== ZNF570, Zinc finger protein 570, Homo sapiens ==

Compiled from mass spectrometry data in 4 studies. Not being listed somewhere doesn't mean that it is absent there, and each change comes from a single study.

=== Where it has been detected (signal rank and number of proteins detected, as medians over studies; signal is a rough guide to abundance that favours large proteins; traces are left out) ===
  BT-549 cells; rank 3000 of 7000 (1 study)
  Ewing sarcoma xenograft tumors (Homo sapiens with Mus musculus); rank 3400 of 5600 (1 study)
  MDA-MB-231 cells; rank 4100 of 7000 (1 study)
  T47D cells; rank 4500 of 6900 (1 study)
  Merkel cell carcinoma xenograft tumor (Homo sapiens with Mus musculus); rank 6800 of 11000 (1 study)

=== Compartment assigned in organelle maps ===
  cytosol (UniProt gives nucleus); NCI-H2009 cells